Title: TET1-associated chromatin proteins in mouse embryonic stem cells by ChIP-MS, wild type versus Tet1 knockout

TET1 is a dioxygenase that oxidizes 5-methylcytosine in DNA, but it also has roles that do not depend on this catalytic activity. Formaldehyde-crosslinked chromatin from mouse embryonic stem cells grown in serum with LIF was sheared and immunoprecipitated with an anti-TET1 antibody. The same pull-down from Tet1 knockout cells, which lack the bait, serves as the background control, so proteins enriched in wild-type pull-downs are candidate TET1 partners on chromatin.

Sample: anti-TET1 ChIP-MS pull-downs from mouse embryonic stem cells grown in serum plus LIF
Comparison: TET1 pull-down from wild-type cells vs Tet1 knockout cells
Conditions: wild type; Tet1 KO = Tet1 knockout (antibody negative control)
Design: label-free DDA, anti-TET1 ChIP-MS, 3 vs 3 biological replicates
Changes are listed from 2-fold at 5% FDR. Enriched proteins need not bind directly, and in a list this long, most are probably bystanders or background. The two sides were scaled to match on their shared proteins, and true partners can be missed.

Of 1196 proteins tested, 131 were enriched.

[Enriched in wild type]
Tet1 [2600×, 3/3 agree]
Sin3a [810×, 3/3 agree]
Ogt [470×, 3/3 agree]
Pspc1 [79×, 3/3 agree]
Zscan10 [37×, 3/3 agree]
Sap30 [24×, 3/3 agree]
Rpa1 [13×, 3/3 agree]
Xpo1 [11×, 3/3 agree]
Carm1 [9.6×, 3/3 agree]
Dnmt3a [7.1×, 3/3 agree]
Hdac1 [7×, 3/3 agree]
Rbpj [6.9×, 3/3 agree]
Ctbp2 [6.6×, 3/3 agree]
Gnl3l [5.7×, 3/3 agree]
Dnmt3l [5.5×, 3/3 agree]
Jarid2 [5.3×, 3/3 agree]
Pfkp [4.9×, 3/3 agree]
Anp32a [4.7×, 3/3 agree]
Senp3 [4.6×, 3/3 agree]
Ubtf [4.3×, 3/3 agree]
Cse1l [4.2×, 3/3 agree]
Ppm1g [4.1×, 3/3 agree]
Upp1 [4×, 3/3 agree]
Sumo2 [3.9×, 3/3 agree]
Numa1 [3.9×, 3/3 agree]
Brd2 [3.7×, 3/3 agree]
Rbbp4 [3.7×, 3/3 agree]
Heatr3 [3.6×, 3/3 agree]
Hells [3.4×, 3/3 agree]
Tpx2 [3.3×, 3/3 agree]
Ash2l [3.3×, 3/3 agree]
Wdr43 [3.1×, 3/3 agree]
Pes1 [3×, 3/3 agree]
Rbbp7 [3×, 3/3 agree]
Hat1 [3×, 3/3 agree]
Trip12 [2.9×, 3/3 agree]
Nono [2.9×, 3/3 agree]
Top2a [2.9×, 3/3 agree]
Orc1 [2.8×, 3/3 agree]
Xpo5 [2.8×, 3/3 agree]
Ddx18 [2.8×, 3/3 agree]
Smarcad1 [2.8×, 3/3 agree]
Lig3 [2.6×, 3/3 agree]
Pak1ip1 [2.6×, 3/3 agree]
Cluh [2.6×, 3/3 agree]
Suz12 [2.6×, 3/3 agree]
Chd1 [2.5×, 3/3 agree]
Zfp998 [2.5×, 3/3 agree]
Ctcf [2.5×, 3/3 agree]
Hcfc1 [2.4×, 3/3 agree]
Wdr5 [2.4×, 3/3 agree]
Jmjd1c [2.4×, 3/3 agree]
Npm3 [2.3×, 3/3 agree]
Parp1 [2.3×, 3/3 agree]
Eed [2.3×, 3/3 agree]
Gtf2e2 [2.3×, 3/3 agree]
Npm1 [2.3×, 3/3 agree]
Nat10 [2.3×, 3/3 agree]
Supt6h [2.3×, 3/3 agree]
Anp32b [2.2×, 3/3 agree]
Fdps [2.2×, 3/3 agree]
Mki67 [2.2×, 3/3 agree]
Emg1 [2.2×, 3/3 agree]
Gnl2 [2.2×, 3/3 agree]
Cdc73 [2.2×, 3/3 agree]
Kif2c [2.1×, 3/3 agree]
Psmd5 [2.1×, 3/3 agree]
Utf1 [2.1×, 3/3 agree]
Mat2a [2.1×, 3/3 agree]
Cfdp1 [2×, 3/3 agree]

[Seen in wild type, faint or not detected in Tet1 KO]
Proser1 [3/3 replicates]
Sinhcaf [3/3 replicates]
Qser1 [3/3 replicates]
Sap130 [3/3 replicates]
Sap25 [3/3 replicates]
Phf23 [3/3 replicates]
Brms1l [3/3 replicates]
Anp32e [3/3 replicates]
Suds3 [3/3 replicates]
Sin3b [3/3 replicates]
Tet2 [3/3 replicates]
Kdm3a [3/3 replicates]
Brms1 [3/3 replicates]
Nup85 [3/3 replicates]
Hmces [3/3 replicates]
Ing1 [3/3 replicates]
Kdm5b [3/3 replicates]
Sap30l [3/3 replicates]
Znf281 [3/3 replicates]
Esrrb [3/3 replicates]
Arid4a [3/3 replicates]
Ezh2 [3/3 replicates]
Ing2 [3/3 replicates]
Kmt2b [3/3 replicates]
Tcea3 [3/3 replicates]
Zfp57 [3/3 replicates]
Ftsj3 [3/3 replicates]
Rplp1 [3/3 replicates]
Pold1 [3/3 replicates]
Bop1 [3/3 replicates]
Nifk [3/3 replicates]
Snrpg [3/3 replicates]
Pold2 [3/3 replicates]
Tfap4 [3/3 replicates]
Nme1 [3/3 replicates]
Macroh2a1 [3/3 replicates]
Sox2 [3/3 replicates]
Cenpv [3/3 replicates]
Hdac2 [3/3 replicates]
Nop16 [3/3 replicates]
Mak16 [3/3 replicates]
Phf13 [3/3 replicates]
Surf2 [3/3 replicates]
Bms1 [3/3 replicates]
Kdm3b [3/3 replicates]
Pou5f1 [3/3 replicates]
Fkbp5 [3/3 replicates]
Nop53 [3/3 replicates]
Stat3 [3/3 replicates]
Esf1 [3/3 replicates]
Pias4 [3/3 replicates]
Rtf1 [3/3 replicates]
Dido1 [3/3 replicates]
Sirt1 [3/3 replicates]
Ep300 [3/3 replicates]
Utp14a [3/3 replicates]
Mtf2 [3/3 replicates]
Incenp [3/3 replicates]
Cdca8 [3/3 replicates]
Wdr12 [3/3 replicates]
Brpf1 [3/3 replicates]

The SIN3A–HDAC corepressor complex dominates the enriched proteins: Sin3a, Sin3b, Sap30, Sap25, Sap130, Suds3, Sinhcaf, Brms1l, Hdac1 and Rbbp4 are all enriched, alongside OGT, a known TET partner. DNA methylation machinery (Dnmt3a, Dnmt3l) and the PRC2 component Jarid2 also appear. Crosslinking captures chromatin neighbours as well as direct binders, and Tet2 seen only in wild-type pull-downs could reflect co-occupancy or antibody cross-reactivity. The replicates are repeat cultures of one cell line per genotype, not independent animals.